== Pseudomonas putida gltR-2 (DNA-binding response regulator GltR) ==

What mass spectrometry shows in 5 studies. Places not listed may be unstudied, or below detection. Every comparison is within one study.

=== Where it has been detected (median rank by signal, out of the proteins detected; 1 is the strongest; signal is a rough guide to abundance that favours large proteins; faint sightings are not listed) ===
- cultured cells: #600 of 1900 (5 studies, 490 to 1100)

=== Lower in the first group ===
- acetate vs glucose as carbon source — Pseudomonas putida KT2440 wild-type strain cultures — quantified only in WT glucose (n=3)
- glucose with acetate vs glucose alone — Pseudomonas putida KT2440 wild-type strain cultures — 7.7-fold (n=3)
- 1 g/L isoprenol vs glucose — Pseudomonas putida KT2440 wild-type cells carrying plasmid pTE518 — 1.9-fold (n=2)
- 24 h vs 8 h in tubes — Pseudomonas putida KT2440 engineered strain 2595 — 1.5-fold (n=3)
- 48 h vs 8 h in tubes — Pseudomonas putida KT2440 engineered strain 2595 — 1.7-fold (n=3)